TGGT1_309200 zinc finger (CCCH type) motif-containing protein, Toxoplasma gondii [transcript=TGGT1_309200-t26_1]

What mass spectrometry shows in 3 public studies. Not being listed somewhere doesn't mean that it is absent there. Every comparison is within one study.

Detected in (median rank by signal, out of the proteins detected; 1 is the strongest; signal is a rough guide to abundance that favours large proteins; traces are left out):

  tachyzoites — no. 1900 of 4800 (2 studies, 1800 to 2100)
  cultured cells — no. 1400 of 2600 (1 study)

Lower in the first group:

  iron depletion (deferoxamine) vs control, in Toxoplasma gondii GT1 tachyzoites purified from infected human foreskin fibroblast cultures: 1.8-fold (n=3)